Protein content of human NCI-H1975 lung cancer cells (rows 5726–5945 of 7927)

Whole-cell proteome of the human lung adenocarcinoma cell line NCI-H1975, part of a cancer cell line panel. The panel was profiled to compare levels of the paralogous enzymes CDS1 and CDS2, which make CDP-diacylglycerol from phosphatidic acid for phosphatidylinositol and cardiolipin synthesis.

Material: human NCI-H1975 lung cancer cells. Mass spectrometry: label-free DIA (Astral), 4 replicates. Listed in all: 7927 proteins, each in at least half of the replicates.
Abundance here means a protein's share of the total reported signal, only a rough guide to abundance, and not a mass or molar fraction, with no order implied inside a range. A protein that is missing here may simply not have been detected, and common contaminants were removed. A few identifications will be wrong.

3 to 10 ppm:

| symbol | accession | protein name |
| --- | --- | --- |
| ACADS | P16219 | Short-chain specific acyl-CoA dehydrogenase, mitochondrial |
| AGO1 | Q9UL18 | Protein argonaute-1 |
| ALG3 | Q92685 | Dol-P-Man:Man(5)GlcNAc(2)-PP-Dol alpha-1,3-mannosyltransferase |
| ANGEL2 | Q5VTE6 | Protein angel homolog 2 |
| ANKRD13D | Q6ZTN6 | Ankyrin repeat domain-containing protein 13D |
| ANTKMT | Q9BQD7 | Adenine nucleotide translocase lysine N-methyltransferase |
| APOBEC3G | Q9HC16 | DNA dC->dU-editing enzyme APOBEC-3G |
| ARB2A | Q8WUF8 | Cotranscriptional regulator ARB2A |
| ARL14EP | Q8N8R7 | ARL14 effector protein |
| ARNT | P27540 | Aryl hydrocarbon receptor nuclear translocator |
| ASAP2 | O43150 | Arf-GAP with SH3 domain, ANK repeat and PH domain-containing protein 2 |
| ASDURF | L0R819 | ASNSD1 upstream open reading frame protein |
| ATAD2 | Q6PL18 | ATPase family AAA domain-containing protein 2 |
| ATAT1 | Q5SQI0 | Alpha-tubulin N-acetyltransferase 1 |
| ATF1 | P18846 | Cyclic AMP-dependent transcription factor ATF-1 |
| ATF7 | P17544 | Cyclic AMP-dependent transcription factor ATF-7 |
| ATG13 | O75143 | Autophagy-related protein 13 |
| ATP13A3 | Q9H7F0 | Polyamine-transporting ATPase 13A3 |
| ATP7A | Q04656 | Copper-transporting ATPase 1 |
| ATXN1 | P54253 | Ataxin-1 |
| ATXN7 | O15265 | Ataxin-7 |
| BCL7C | Q8WUZ0 | B-cell CLL/lymphoma 7 protein family member C |
| BLOC1S3 | Q6QNY0 | Biogenesis of lysosome-related organelles complex 1 subunit 3 |
| BRIP1 | Q9BX63 | Fanconi anemia group J protein |
| BRMS1L | Q5PSV4 | Breast cancer metastasis-suppressor 1-like protein |
| C3orf38 | Q5JPI3 | Uncharacterized protein C3orf38 |
| C4A/C4B | P0C0L4 | Complement C4-A |
| CABIN1 | Q9Y6J0 | Calcineurin-binding protein cabin-1 |
| CASTOR2 | A6NHX0 | Cytosolic arginine sensor for mTORC1 subunit 2 |
| CCDC117 | Q8IWD4 | Coiled-coil domain-containing protein 117 |
| CD274 | Q9NZQ7 | Programmed cell death 1 ligand 1 |
| CDK8 | P49336 | Cyclin-dependent kinase 8 |
| CIB1 | Q99828 | Calcium and integrin-binding protein 1 |
| CKAP2L | Q8IYA6 | Cytoskeleton-associated protein 2-like |
| CLEC16A | Q2KHT3 | Protein CLEC16A |
| COG1 | Q8WTW3 | Conserved oligomeric Golgi complex subunit 1 |
| COL18A1 | P39060 | Collagen alpha-1(XVIII) chain |
| COMMD5 | Q9GZQ3 | COMM domain-containing protein 5 |
| COPRS | Q9NQ92 | Coordinator of PRMT5 and differentiation stimulator |
| CRADD | P78560 | Death domain-containing protein CRADD |
| CRYL1 | Q9Y2S2 | Lambda-crystallin homolog |
| CYTH2 | Q99418 | Cytohesin-2 |
| DCAKD | Q8WVC6 | Dephospho-CoA kinase domain-containing protein |
| DDB2 | Q92466 | DNA damage-binding protein 2 |
| DDHD1 | Q8NEL9 | Phospholipase DDHD1 |
| DECR2 | Q9NUI1 | Peroxisomal 2,4-dienoyl-CoA reductase [(3E)-enoyl-CoA-producing] |
| DENND4A | Q7Z401 | C-myc promoter-binding protein |
| DENND4C | Q5VZ89 | DENN domain-containing protein 4C |
| DHRS13 | Q6UX07 | Dehydrogenase/reductase SDR family member 13 |
| DIPK2A | Q8NDZ4 | Divergent protein kinase domain 2A |
| DOLK | Q9UPQ8 | Dolichol kinase |
| DYNC2I2 | Q96EX3 | Cytoplasmic dynein 2 intermediate chain 2 |
| EBAG9 | O00559 | Receptor-binding cancer antigen expressed on SiSo cells |
| EFR3A | Q14156 | Protein EFR3 homolog A |
| ELMOD2 | Q8IZ81 | ELMO domain-containing protein 2 |
| ERCC4 | Q92889 | DNA repair endonuclease XPF |
| ESS2 | Q96DF8 | Splicing factor ESS-2 homolog |
| FASTKD3 | Q14CZ7 | FAST kinase domain-containing protein 3, mitochondrial |
| FBXL12 | Q9NXK8 | F-box/LRR-repeat protein 12 |
| FKBPL | Q9UIM3 | FK506-binding protein-like |
| GALNT5 | Q7Z7M9 | Polypeptide N-acetylgalactosaminyltransferase 5 |
| GID4 | Q8IVV7 | Glucose-induced degradation protein 4 homolog |
| GPATCH1 | Q9BRR8 | G patch domain-containing protein 1 |
| GPRIN1 | Q7Z2K8 | G protein-regulated inducer of neurite outgrowth 1 |
| GPSM2 | P81274 | G-protein-signaling modulator 2 |
| GRPEL2 | Q8TAA5 | GrpE protein homolog 2, mitochondrial |
| GSE1 | Q14687 | Genetic suppressor element 1 |
| GTF2A1 | P52655 | Transcription initiation factor IIA subunit 1 |
| HOMER2 | Q9NSB8 | Homer protein homolog 2 |
| HSD17B7 | P56937 | 3-keto-steroid reductase/17-beta-hydroxysteroid dehydrogenase 7 |
| IGFBP7 | Q16270 | Insulin-like growth factor-binding protein 7 |
| INPP5A | Q14642 | Inositol polyphosphate-5-phosphatase A |
| IQCB1 | Q15051 | IQ calmodulin-binding motif-containing protein 1 |
| ITFG1 | Q8TB96 | T-cell immunomodulatory protein |
| ITGB3 | P05106 | Integrin beta-3 |
| IVNS1ABP | Q9Y6Y0 | Influenza virus NS1A-binding protein |
| JUN | P05412 | Transcription factor Jun |
| KAT5 | Q92993 | Histone acetyltransferase KAT5 |
| KAT6A | Q92794 | Histone acetyltransferase KAT6A |
| KBTBD2 | Q8IY47 | Kelch repeat and BTB domain-containing protein 2 |
| KCTD15 | Q96SI1 | BTB/POZ domain-containing protein KCTD15 |
| KIAA1217 | Q5T5P2 | Sickle tail protein homolog |
| KIF18A | Q8NI77 | Kinesin-like protein KIF18A |
| KLHL18 | O94889 | Kelch-like protein 18 |
| LDAF1 | Q96B96 | Lipid droplet assembly factor 1 |
| LDAH | Q9H6V9 | Lipid droplet-associated hydrolase |
| LDHC | P07864 | L-lactate dehydrogenase C chain |
| LRCH1 | Q9Y2L9 | Leucine-rich repeat and calponin homology domain-containing protein 1 |
| LRRC8D | Q7L1W4 | Volume-regulated anion channel subunit LRRC8D |
| MAP3K6 | O95382 | Mitogen-activated protein kinase kinase kinase 6 |
| MCL1 | Q07820 | Induced myeloid leukemia cell differentiation protein Mcl-1 |
| METTL17 | Q9H7H0 | Ribosome assembly protein METTL17, mitochondrial |
| MGAT4B | Q9UQ53 | Alpha-1,3-mannosyl-glycoprotein 4-beta-N-acetylglucosaminyltransferase B |
| MICAL1 | Q8TDZ2 | [F-actin]-monooxygenase MICAL1 |
| MOSPD2 | Q8NHP6 | Motile sperm domain-containing protein 2 |
| MRFAP1L2 | B2RBV5 | MORF4 family associated protein 1 like 2 |
| MRTFA | Q969V6 | Myocardin-related transcription factor A |
| MYO10 | Q9HD67 | Unconventional myosin-X |
| MYO19 | Q96H55 | Unconventional myosin-XIX |
| MYO9A | B2RTY4 | Unconventional myosin-IXa |
| NAGLU | P54802 | Alpha-N-acetylglucosaminidase |
| NCOA7 | Q8NI08 | Nuclear receptor coactivator 7 |
| NDUFAF6 | Q330K2 | NADH dehydrogenase (ubiquinone) complex I, assembly factor 6 |
| NEK4 | P51957 | Serine/threonine-protein kinase Nek4 |
| NFIX | Q14938 | Nuclear factor 1 X-type |
| NFRKB | Q6P4R8 | Nuclear factor related to kappa-B-binding protein |
| NFX1 | Q12986 | Transcriptional repressor NF-X1 |
| NHSL3 | Q9P206 | NHS-like protein 3 |
| NOTCH1 | P46531 | Neurogenic locus notch homolog protein 1 |
| NSMCE4A | Q9NXX6 | Non-structural maintenance of chromosomes element 4 homolog A |
| NTAN1 | Q96AB6 | Protein N-terminal asparagine amidohydrolase |
| OSGEPL1 | Q9H4B0 | tRNA N6-adenosine threonylcarbamoyltransferase, mitochondrial |
| OVOS1 | Q6IE37 | Ovostatin homolog 1 |
| PARL | Q9H300 | Presenilin-associated rhomboid-like protein, mitochondrial |
| PEX19 | P40855 | Peroxisomal biogenesis factor 19 |
| PFKFB4 | Q16877 | 6-phosphofructo-2-kinase/fructose-2,6-bisphosphatase 4 |
| PHC3 | Q8NDX5 | Polyhomeotic-like protein 3 |
| PHYH | O14832 | Phytanoyl-CoA dioxygenase, peroxisomal |
| PI4K2B | Q8TCG2 | Phosphatidylinositol 4-kinase type 2-beta |
| PIAS2 | O75928 | E3 SUMO-protein ligase PIAS2 |
| PIAS3 | Q9Y6X2 | E3 SUMO-protein ligase PIAS3 |
| PIGU | Q9H490 | GPI-anchor transamidase component PIGU |
| PKP4 | Q99569 | Plakophilin-4 |
| PLAU | P00749 | Urokinase-type plasminogen activator |
| PLPP2 | O43688 | Phospholipid phosphatase 2 |
| PLSCR3 | Q9NRY6 | Phospholipid scramblase 3 |
| PLXNA1 | Q9UIW2 | Plexin-A1 |
| PNISR | Q8TF01 | Arginine/serine-rich protein PNISR |
| POC1A | Q8NBT0 | POC1 centriolar protein homolog A |
| POLG | P54098 | DNA polymerase subunit gamma-1 |
| POLR2D | O15514 | DNA-directed RNA polymerase II subunit RPB4 |
| POLR2M | P0CAP2 | DNA-directed RNA polymerase II subunit GRINL1A |
| POP5 | Q969H6 | Ribonuclease P/MRP protein subunit POP5 |
| PPP1R21 | Q6ZMI0 | Protein phosphatase 1 regulatory subunit 21 |
| PPP2R3A | Q06190 | Serine/threonine-protein phosphatase 2A regulatory subunit B'' subunit alpha |
| PRPF38B | Q5VTL8 | Pre-mRNA-splicing factor 38B |
| PRR11 | Q96HE9 | Proline-rich protein 11 |
| PSRC1 | Q6PGN9 | Proline/serine-rich coiled-coil protein 1 |
| RAB5IF | Q9BUV8 | GEL complex subunit OPTI |
| RALGAPA1 | Q6GYQ0 | Ral GTPase-activating protein subunit alpha-1 |
| RASA2 | Q15283 | Ras GTPase-activating protein 2 |
| RGS19 | P49795 | Regulator of G-protein signaling 19 |
| RIGI | O95786 | Antiviral innate immune response receptor RIG-I |
| RIT1 | Q92963 | GTP-binding protein Rit1 |
| RNASET2 | O00584 | Ribonuclease T2 |
| RND3 | P61587 | Rho-related GTP-binding protein RhoE |
| RNPC3 | Q96LT9 | RNA-binding region-containing protein 3 |
| RPP25 | Q9BUL9 | Ribonuclease P protein subunit p25 |
| RPUSD4 | Q96CM3 | Pseudouridylate synthase RPUSD4, mitochondrial |
| RRAGA | Q7L523 | Ras-related GTP-binding protein A |
| RTKN | Q9BST9 | Rhotekin |
| SACS | Q9NZJ4 | Sacsin |
| SAMD4B | Q5PRF9 | Protein Smaug homolog 2 |
| SAPCD2 | Q86UD0 | Suppressor APC domain-containing protein 2 |
| SC5D | O75845 | Lathosterol oxidase |
| SCAP | Q12770 | Sterol regulatory element-binding protein cleavage-activating protein |
| SETMAR | Q53H47 | Histone-lysine N-methyltransferase SETMAR |
| SFR1 | Q86XK3 | Swi5-dependent recombination DNA repair protein 1 homolog |
| SIK3 | Q9Y2K2 | Serine/threonine-protein kinase SIK3 |
| SIPA1L3 | O60292 | Signal-induced proliferation-associated 1-like protein 3 |
| SLC11A2 | P49281 | Natural resistance-associated macrophage protein 2 |
| SLC25A14 | O95258 | Brain mitochondrial carrier protein 1 |
| SLC26A2 | P50443 | Sulfate transporter |
| SLC27A3 | Q5K4L6 | Long-chain fatty acid transport protein 3 |
| SMG9 | Q9H0W8 | Nonsense-mediated mRNA decay factor SMG9 |
| SNAPC3 | Q92966 | snRNA-activating protein complex subunit 3 |
| SNAPIN | O95295 | SNARE-associated protein Snapin |
| SNTA1 | Q13424 | Alpha-1-syntrophin |
| SNX33 | Q8WV41 | Sorting nexin-33 |
| SNX7 | Q9UNH6 | Sorting nexin-7 |
| SP140L | Q9H930 | Nuclear body protein SP140-like protein |
| SPATA20 | Q8TB22 | Spermatogenesis-associated protein 20 |
| STAMBPL1 | Q96FJ0 | AMSH-like protease |
| STK11IP | Q8N1F8 | Serine/threonine-protein kinase 11-interacting protein |
| SUSD2 | Q9UGT4 | Sushi domain-containing protein 2 |
| TADA3 | O75528 | Transcriptional adapter 3 |
| TAF9 | Q16594 | Transcription initiation factor TFIID subunit 9 |
| TASOR2 | Q5VWN6 | Protein TASOR 2 |
| TBL1X | O60907 | F-box-like/WD repeat-containing protein TBL1X |
| TFAP2A | P05549 | Transcription factor AP-2-alpha |
| TFAP4 | Q01664 | Transcription factor AP-4 |
| TGS1 | Q96RS0 | Trimethylguanosine synthase |
| THBS3 | P49746 | Thrombospondin-3 |
| THEM4 | Q5T1C6 | Acyl-coenzyme A thioesterase THEM4 |
| TLK2 | Q86UE8 | Serine/threonine-protein kinase tousled-like 2 |
| TMEM131 | Q92545 | Transmembrane protein 131 |
| TMEM238 | C9JI98 | Transmembrane protein 238 |
| TMEM65 | Q6PI78 | Transmembrane protein 65 |
| TNK1 | Q13470 | Non-receptor tyrosine-protein kinase TNK1 |
| TNS1 | Q9HBL0 | Tensin-1 |
| TOMM5 | Q8N4H5 | Mitochondrial import receptor subunit TOM5 homolog |
| TPK1 | Q9H3S4 | Thiamine pyrophosphokinase 1 |
| TRMT61B | Q9BVS5 | tRNA (adenine(58)-N(1))-methyltransferase, mitochondrial |
| TRPV2 | Q9Y5S1 | Transient receptor potential cation channel subfamily V member 2 |
| TSEN54 | Q7Z6J9 | tRNA-splicing endonuclease subunit Sen54 |
| TSPAN14 | Q8NG11 | Tetraspanin-14 |
| TTC13 | Q8NBP0 | Tetratricopeptide repeat protein 13 |
| TTC17 | Q96AE7 | Tetratricopeptide repeat protein 17 |
| TTC33 | Q6PID6 | Tetratricopeptide repeat protein 33 |
| TTC38 | Q5R3I4 | Tetratricopeptide repeat protein 38 |
| TTPAL | Q9BTX7 | Alpha-tocopherol transfer protein-like |
| TVP23C/TVP23B | Q96ET8 | Golgi apparatus membrane protein TVP23 homolog C |
| TYSND1 | Q2T9J0 | Peroxisomal leader peptide-processing protease |
| USP32 | Q8NFA0 | Ubiquitin carboxyl-terminal hydrolase 32 |
| USP54 | Q70EL1 | Ubiquitin carboxyl-terminal hydrolase 54 |
| UVRAG | Q9P2Y5 | UV radiation resistance-associated gene protein |
| VARS2 | Q5ST30 | Valine--tRNA ligase, mitochondrial |
| VEZF1 | Q14119 | Vascular endothelial zinc finger 1 |
| VPS26C | O14972 | Vacuolar protein sorting-associated protein 26C |
| WASHC2A | Q641Q2 | WASH complex subunit 2A |
| WDR37 | Q9Y2I8 | WD repeat-containing protein 37 |
| ZBTB10 | Q96DT7 | Zinc finger and BTB domain-containing protein 10 |
| ZBTB2 | Q8N680 | Zinc finger and BTB domain-containing protein 2 |
| ZBTB21 | Q9ULJ3 | Zinc finger and BTB domain-containing protein 21 |
| ZBTB7A | O95365 | Zinc finger and BTB domain-containing protein 7A |
| ZDHHC24 | Q6UX98 | Probable palmitoyltransferase ZDHHC24 |
| ZNF131 | P52739 | Zinc finger protein 131 |
| ZNF281 | Q9Y2X9 | Zinc finger protein 281 |
| ZNF385A | Q96PM9 | Zinc finger protein 385A |
| ZNF609 | O15014 | Zinc finger protein 609 |